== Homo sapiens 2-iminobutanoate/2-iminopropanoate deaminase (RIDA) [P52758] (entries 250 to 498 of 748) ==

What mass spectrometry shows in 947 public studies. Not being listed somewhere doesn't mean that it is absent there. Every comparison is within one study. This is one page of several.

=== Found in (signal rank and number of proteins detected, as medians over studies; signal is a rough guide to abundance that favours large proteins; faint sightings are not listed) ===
- esophagus; no. 2000 of 4700 (2 studies, 1800 to 2300)
- H441 cells; no. 2600 of 7700 (2 studies, 2400 to 2800)
- MIA PaCa-2 cells; no. 2100 of 5200 (9 studies, middle half 1600 to 2400)
- H4 neuroglioma cells; no. 1700 of 3500 (1 study)
- NCI-H1568 cells; no. 2500 of 7200 (1 study)
- N/TERT-1 keratinocytes; no. 2500 of 6900 (1 study)
- IGROV1 cells; no. 2200 of 5200 (1 study)
- HPAF-II cells; no. 1800 of 3400 (2 studies, 710 to 2800)
- MRC-5 cells (Homo sapiens with Simian adenovirus Y25 with Severe acute respiratory syndrome coronavirus 2); no. 2300 of 5900 (1 study)
- neural stem cell spheroids; no. 1500 of 2600 (1 study)
- KG-1 cells; no. 2300 of 6000 (1 study)
- ovary; no. 1800 of 3600 (2 studies, 1200 to 2400)
- SUIT-2 cells; no. 1400 of 2100 (1 study)
- HEK293 cells; no. 2400 of 6600 (35 studies, middle half 1800 to 3300)
- VL-17A cells; no. 2400 of 6100 (1 study)
- HCT116 cells; no. 2200 of 5400 (31 studies, middle half 1800 to 2900)
- DKFZ-BT40 cells; no. 2300 of 5600 (1 study)
- colon submucosa/wall; no. 1700 of 3000 (1 study)
- VM-Cub-1 cells; no. 1500 of 2400 (1 study)
- HepG2 cells; no. 2500 of 6700 (15 studies, middle half 1800 to 2800)
- MDA-MB-415 cells; no. 1900 of 4000 (1 study)
- HPAC cells; no. 2400 of 6100 (1 study)
- H1299 cells; no. 2600 of 7300 (3 studies, 1100 to 3100)
- THP-1 cells; no. 2400 of 5900 (11 studies, middle half 1800 to 3200)
- SNU-C5 cells (Homo sapiens with Escherichia coli); no. 3000 of 9100 (1 study)
- ES-2 cells; no. 2200 of 4800 (1 study)
- cardiac organoids; no. 2300 of 5200 (2 studies, 1600 to 2900)
- Ramos cells; no. 2300 of 5500 (2 studies, 1700 to 3000)
- HD-MB03 cells; no. 2100 of 4300 (2 studies, 1900 to 2200)
- OPM-2 cells; no. 2800 of 8100 (1 study)
- HGEK-16 gingival keratinocytes (Homo sapiens with Aggregatibacter aphrophilus with Aggregatibacter actinomycetemcomitans); no. 1800 of 3300 (1 study)
- Hep3B2.1-7 cells; no. 2500 of 6600 (1 study)
- NCI-H2030 cells; no. 2400 of 5600 (2 studies, 1600 to 3100)
- Burkitt lymphoma tumor; no. 2200 of 4900 (1 study)
- KMS-34 cells; no. 2200 of 4700 (1 study)
- trigeminal ganglion; no. 1500 of 2300 (1 study)
- T cells; no. 1800 of 3200 (2 studies, 1300 to 2300)
- A549 cells (Homo sapiens with Severe acute respiratory syndrome coronavirus 2); no. 2100 of 4500 (3 studies, 1600 to 2600)
- colon; no. 2200 of 4800 (3 studies, 750 to 3000)
- HFF-1 cells; no. 2600 of 6500 (2 studies, 2500 to 2600)
- SW620 cells; no. 2600 of 6700 (4 studies, 1900 to 4300)
- H460 cells; no. 2200 of 4800 (2 studies, 2000 to 2400)
- ascending colon; no. 1500 of 2300 (1 study)
- prostate tumor orthograft (Homo sapiens with Mus musculus); no. 1600 of 2700 (1 study)
- prostate cancer cells; no. 2900 of 8400 (2 studies, 2600 to 3200)
- MO3.13 cells; no. 1800 of 3200 (1 study)
- frontal lobe; no. 1700 of 3000 (1 study)
- uterine fluid; no. 1600 of 2400 (1 study)
- UPMM3 cells; no. 1800 of 3200 (1 study)
- HGEK-16 gingival keratinocytes (Homo sapiens with Aggregatibacter actinomycetemcomitans); no. 1900 of 3300 (1 study)
- 1BR3-hTERT cells; no. 2800 of 7400 (1 study)
- HGEK-16 gingival keratinocytes (Homo sapiens with Aggregatibacter aphrophilus); no. 1900 of 3300 (1 study)
- cultured adipocytes; no. 2500 of 6000 (1 study)
- prostate; no. 2200 of 4700 (2 studies, 1200 to 3200)
- MelJuSo cells; no. 2700 of 6700 (1 study)
- SUM159PT cells; no. 2500 of 6000 (4 studies, 2100 to 4100)
- KG-1a cells; no. 2500 of 6000 (1 study)
- SNU-C5 cells; no. 2900 of 8000 (1 study)
- A549 cells; no. 2600 of 6400 (25 studies, middle half 2200 to 3000)
- DLD-1 cells; no. 2100 of 4200 (6 studies, 1700 to 2800)
- iPS cells; no. 2000 of 3800 (4 studies, 1500 to 2400)
- neuroblastoma cells; no. 2000 of 3800 (1 study)
- iPSC-derived macrophages; no. 2800 of 7200 (2 studies, 2300 to 3300)
- urinary bladder; no. 2200 of 4600 (1 study)
- SW480 cells; no. 2800 of 6900 (7 studies, 1600 to 4200)
- ovarian tumor; no. 2800 of 7300 (3 studies, 2500 to 3200)
- trophectoderm-like cells; no. 3100 of 8600 (1 study)
- UPMM2 cells; no. 1800 of 3000 (1 study)
- SF188 cells; no. 1800 of 2800 (1 study)
- BT-549 cells; no. 2300 of 4800 (3 studies, 1800 to 2600)
- pancreatic cancer cell lines; no. 2000 of 3500 (1 study)
- NALM-6 cells; no. 3000 of 8100 (1 study)
- cortical organoids; no. 2400 of 4900 (4 studies, 1400 to 2800)
- BxPC-3 cells; no. 1600 of 2400 (1 study)
- Jurkat cells; no. 2700 of 6500 (15 studies, middle half 1900 to 3200)
- T-REx-293 cells; no. 2900 of 7100 (2 studies, 2300 to 3400)
- SW1710 cells; no. 1700 of 2500 (1 study)
- bone marrow mesenchymal stromal cells; no. 2600 of 5800 (1 study)
- enteroids; no. 2700 of 6300 (1 study)
- nasal epithelium ALI culture; no. 2300 of 4300 (1 study)
- neuroepithelial stem cells; no. 2000 of 3200 (1 study)
- diffuse intrinsic pontine glioma cells; no. 2000 of 3300 (1 study)
- keratinocytes; no. 2100 of 3800 (2 studies, 1900 to 2400)
- nasal epithelium ALI culture (Homo sapiens with Severe acute respiratory syndrome coronavirus 2); no. 2300 of 4300 (1 study)
- iPSC-derived neuronal cells; no. 3000 of 7600 (1 study)
- MD55A3 cells; no. 3000 of 7700 (1 study)
- MV4-11 cells; no. 2900 of 6700 (5 studies, 880 to 3600)
- MOLT-4 cells; no. 2600 of 5600 (2 studies, 2500 to 2700)
- mesenchymal stem cells; no. 3000 of 7200 (2 studies, 2800 to 3100)
- Patu-T cells; no. 1800 of 2800 (1 study)
- THP-1 macrophages; no. 2600 of 5500 (6 studies, 2300 to 3800)
- pancreatic islets; no. 2400 of 4700 (3 studies, 2000 to 2700)
- cancer cell lines; no. 3000 of 6900 (2 studies, 2400 to 3500)
- AML cells; no. 2800 of 6000 (3 studies, 750 to 3100)
- stratum corneum; no. 2100 of 3500 (1 study)
- U1 cells (Homo sapiens with Human immunodeficiency virus 1); no. 2900 of 6400 (1 study)
- bone marrow plasma cells; no. 2200 of 3900 (1 study)
- HGEK-16 gingival keratinocytes; no. 2000 of 3100 (1 study)
- gingival fibroblasts (Homo sapiens with Human alphaherpesvirus 1); no. 2600 of 5200 (1 study)
- lung; no. 3100 of 7300 (4 studies, 2200 to 3800)
- mitral valve; no. 2000 of 3000 (1 study)
- HEL92.1.7 cells; no. 2800 of 5800 (1 study)
- A549 cells (Homo sapiens with Influenza A virus); no. 3100 of 7100 (4 studies, 2800 to 3400)
- Capan-2 cells; no. 2200 of 3600 (2 studies, 1400 to 2900)
- RCC4 cells; no. 2900 of 6300 (1 study)
- JJN-3 cells; no. 3300 of 8400 (1 study)
- breast; no. 2800 of 5900 (3 studies, 1500 to 3600)
- MDA-MB-468 cells; no. 3400 of 8800 (2 studies, 2600 to 4200)
- parietal cortex; no. 2200 of 3700 (1 study)
- COR-L24 cells; no. 3400 of 8500 (1 study)
- femoral artery; no. 2200 of 3600 (1 study)
- Panc 10.05 cells; no. 2700 of 5500 (1 study)
- HBEC3-KT cells; no. 2500 of 4600 (1 study)
- CaOV3 cells; no. 2600 of 5000 (1 study)
- cancer-associated fibroblasts; no. 3000 of 6700 (2 studies, 2800 to 3300)
- stem cell-derived cerebral organoids; no. 2800 of 5600 (1 study)
- Tig120 fibroblasts; no. 2200 of 3500 (1 study)
- U937 cells; no. 2800 of 5700 (4 studies, 2000 to 3400)
- osteoblasts; no. 3100 of 7100 (1 study)
- LPS141 cells; no. 3000 of 6600 (1 study)
- monocyte-derived macrophages; no. 2800 of 5900 (3 studies, 2200 to 3500)
- THP-1 cells (Homo sapiens with Semliki Forest virus); no. 2600 of 4900 (1 study)
- proximal tubular epithelial cells; no. 3000 of 6400 (1 study)
- tumor pericytes; no. 2800 of 5600 (1 study)
- cholangiocytes; no. 3300 of 7500 (1 study)
- BeWo b30 cells; no. 2400 of 4000 (1 study)
- LS1034 cells; no. 3300 of 7900 (1 study)
- temporal cortex; no. 2800 of 5300 (1 study)
- granulosa cells; no. 2700 of 5200 (2 studies, 2300 to 3100)
- pancreatic tumor; no. 3400 of 8200 (2 studies, 2800 to 4100)
- bladder cancer cell lines; no. 2600 of 4900 (1 study)
- iPSC-derived neural cells; no. 3500 of 8300 (1 study)
- QBI-293 cells; no. 3200 of 7000 (1 study)
- bone marrow mesenchymal stem cells; no. 3200 of 7100 (1 study)
- breast tumor; no. 2600 of 4600 (5 studies, 780 to 3800)
- A549-ACE2 cells; no. 2800 of 5400 (2 studies, 2400 to 3200)
- HMC3 cells; no. 3400 of 8100 (2 studies, 3400 to 3500)
- MDA-MB-231 cells; no. 2900 of 5700 (18 studies, middle half 2400 to 3500)
- 143B cells; no. 2600 of 4500 (1 study)
- AC16 cells; no. 3100 of 6500 (2 studies, 2500 to 3600)
- BT40 cells; no. 2600 of 4600 (1 study)
- EA.hy926 cells; no. 3400 of 7900 (2 studies)
- IMR-90 cells; no. 3300 of 7500 (1 study)
- colon mucosa; no. 2400 of 3700 (2 studies, 2200 to 2500)
- iPSC-derived endothelial cells; no. 3200 of 6700 (1 study)
- ovarian carcinoma; no. 2600 of 4400 (1 study)
- colon organoids; no. 2200 of 3300 (3 studies, 1100 to 4700)
- colon goblet cells; no. 3200 of 6800 (1 study)
- SH-SY5Y cells; no. 3500 of 8000 (10 studies, middle half 2600 to 4300)
- iPSC-derived astrocytes; no. 3000 of 6100 (2 studies, 1800 to 4300)
- fibroblasts; no. 3100 of 6100 (2 studies, 1900 to 4200)
- intestinal epithelial cell monolayers; no. 2900 of 5500 (1 study)
- coronary artery smooth muscle cells; no. 2500 of 4000 (1 study)
- CD4+ T cells; no. 3500 of 7700 (2 studies, 3200 to 3800)
- blood neutrophils; no. 2500 of 4000 (1 study)
- A549-ACE2 cells (Homo sapiens with Severe acute respiratory syndrome coronavirus 2); no. 2900 of 5400 (2 studies, 2400 to 3400)
- Merkel cell carcinoma xenograft tumor (Homo sapiens with Mus musculus); no. 4100 of 11000 (1 study)
- A549 cells (Homo sapiens with Simian adenovirus Y25 with Severe acute respiratory syndrome coronavirus 2); no. 3200 of 6400 (1 study)
- SK-N-SH cells (Homo sapiens with Severe acute respiratory syndrome coronavirus 2); no. 2700 of 4600 (1 study)
- head and neck squamous cell carcinoma tumor; no. 3900 of 9200 (1 study)
- colorectal cancer organoids; no. 3200 of 6200 (3 studies, 700 to 4300)
- exocrine pancreas parenchyma; no. 3100 of 5900 (1 study)
- pericytes (Homo sapiens with Severe acute respiratory syndrome coronavirus 2); no. 3300 of 6500 (1 study)
- RC-K8 cells; no. 3600 of 7800 (1 study)
- OCI-AML3 cells; no. 2600 of 4100 (3 studies, 1400 to 3000)
- KBM-7 cells; no. 3600 of 7500 (1 study)
- A375R cells; no. 3100 of 5600 (1 study)
- RH36 cells; no. 2700 of 4300 (1 study)
- SK-MEL-2 cells; no. 3300 of 6600 (1 study)
- pancreatic stellate cells; no. 2700 of 4200 (1 study)
- A-498 cells; no. 3500 of 7400 (1 study)
- pericytes (Homo sapiens with Human immunodeficiency virus 1 with Severe acute respiratory syndrome coronavirus 2); no. 3300 of 6500 (1 study)
- SW1990 cells; no. 3500 of 7000 (1 study)
- T2 cells; no. 2900 of 4700 (1 study)
- OVCAR-8 cells; no. 3300 of 6300 (2 studies, 2200 to 4500)
- SNU-423 cells; no. 3400 of 6600 (1 study)
- astrocytes (Homo sapiens with Human immunodeficiency virus 1 with Severe acute respiratory syndrome coronavirus 2); no. 3200 of 5600 (1 study)
- UM-UC-3 cells; no. 2700 of 4100 (2 studies, 2100 to 3300)
- epidermis of skin equivalent; no. 2600 of 3700 (1 study)
- SKOV3-IP1 cells; no. 3400 of 6300 (1 study)
- foreskin fibroblasts; no. 3000 of 5100 (2 studies, 1700 to 4400)
- thoracic aorta; no. 3500 of 6800 (1 study)
- lung tumor; no. 3500 of 6800 (2 studies, 2700 to 4300)
- SK-N-BE(2) cells (Homo sapiens with Human alphaherpesvirus 3); no. 3200 of 5600 (1 study)
- peripheral blood leukemia cells; no. 3200 of 5600 (3 studies, 2700 to 3600)
- A673 cells; no. 3300 of 5900 (2 studies)
- SaOS-2 cells; no. 3600 of 7000 (1 study)
- C-28/I2 cells; no. 2600 of 3800 (1 study)
- OKF6/TERT1 cells; no. 2700 of 4100 (1 study)
- HaCaT cells; no. 3600 of 7100 (4 studies, 2100 to 5200)
- colorectal adenoma; no. 3100 of 5200 (2 studies, 2800 to 3400)
- melanoma; no. 3700 of 7300 (3 studies, 2200 to 5000)
- astrocytes (Homo sapiens with Severe acute respiratory syndrome coronavirus 2); no. 3200 of 5600 (1 study)
- MEG-01 cells; no. 3700 of 7300 (2 studies, 3200 to 4300)
- KM12 cells; no. 3600 of 6700 (1 study)
- Ewing sarcoma cells; no. 3700 of 7300 (1 study)
- A375 cells; no. 3400 of 6200 (9 studies, middle half 3000 to 3600)
- HaCaT cells (Homo sapiens with Human alphaherpesvirus 1); no. 3300 of 5800 (1 study)
- patient-derived glioblastoma cells; no. 2800 of 4100 (1 study)
- induced neurons; no. 3500 of 6400 (5 studies, 220 to 4300)
- OECM-1 cells; no. 3600 of 6700 (1 study)
- thyroid gland; no. 2800 of 4000 (1 study)
- iPSC-derived cardiac cells; no. 3600 of 6800 (1 study)
- naive pluripotent stem cells; no. 2900 of 4300 (1 study)
- testis; no. 3300 of 5700 (1 study)
- Kasumi-1 cells; no. 2900 of 4500 (2 studies, 1800 to 4000)
- N/TERT keratinocytes; no. 3000 of 4700 (1 study)
- DKFZ-BT66 cells; no. 3300 of 5700 (1 study)
- renal proximal tubular epithelial cells; no. 3800 of 7500 (1 study)
- renal proximal tubular epithelial cells (Homo sapiens with BK polyomavirus); no. 3800 of 7500 (1 study)
- THP-1 macrophages (Homo sapiens with Vaccinia virus); no. 3800 of 7200 (1 study)
- liver endothelial cells; no. 4100 of 8400 (1 study)
- A1847 cells; no. 3000 of 4400 (1 study)
- 22Rv1 cells; no. 3200 of 5200 (5 studies, 2600 to 3800)
- ARPE-19 cells; no. 4100 of 8300 (1 study)
- pericytes; no. 3600 of 6500 (1 study)
- SD-1 cells; no. 3400 of 5700 (1 study)
- endothelial colony forming cells; no. 4100 of 8300 (1 study)
- astrocytes; no. 3400 of 5600 (1 study)
- CD34+ hematopoietic stem/progenitor cells; no. 3800 of 7000 (1 study)
- dermal microvascular endothelial cells; no. 3700 of 6500 (1 study)
- HUVEC-CS cells; no. 3500 of 5900 (1 study)
- A549 cells (Homo sapiens with Human adenovirus C serotype 5); no. 3400 of 5600 (1 study)
- HepAD38 cells; no. 3000 of 4400 (1 study)
- JHOC-5 cells; no. 3800 of 6900 (2 studies, 3200 to 4500)
- U-87 MG cells; no. 4100 of 7900 (2 studies, 3600 to 4600)
- ME-1 cells; no. 3500 of 5800 (1 study)
- TT cells; no. 4200 of 8100 (1 study)
- urothelial cells; no. 4000 of 7500 (1 study)
- HFFF-TERT fibroblasts (Homo sapiens with Human betaherpesvirus 5); no. 3900 of 7000 (2 studies, 3700 to 4100)
- brain endothelial cells; no. 4400 of 8500 (1 study)
- AGS cells; no. 3400 of 5300 (3 studies, 3300 to 4700)
- MM6 cells; no. 3700 of 5900 (1 study)
- MM1 cells; no. 3600 of 5900 (1 study)
- cardiac endothelial cells; no. 4400 of 8400 (1 study)
- SU.86.86 cells; no. 4200 of 7900 (1 study)
- MFM223 and MDA-MB-231 cells; no. 4000 of 6900 (1 study)
- blood outgrowth endothelial cells; no. 4400 of 8300 (1 study)
- HL-60 cells; no. 3600 of 5700 (3 studies, 3200 to 3700)
- organotypic epidermis; no. 3900 of 6700 (1 study)
- HT-1080 cells; no. 4000 of 6900 (2 studies, 2600 to 5300)
- lung endothelial cells; no. 4400 of 8500 (1 study)
- aortic endothelial cells; no. 4500 of 8600 (1 study)
- kidney tubular epithelial cells; no. 4700 of 9200 (1 study)
- naive T cells; no. 3600 of 5400 (1 study)
- BT-20 cells; no. 3800 of 6000 (2 studies, 2100 to 5500)
- urothelial cells (Homo sapiens with BK polyomavirus); no. 4200 of 7500 (1 study)
- iPSC-derived microglia; no. 3900 of 6500 (3 studies, 1800 to 4300)
- giant cell tumor of bone cells; no. 4100 of 7000 (1 study)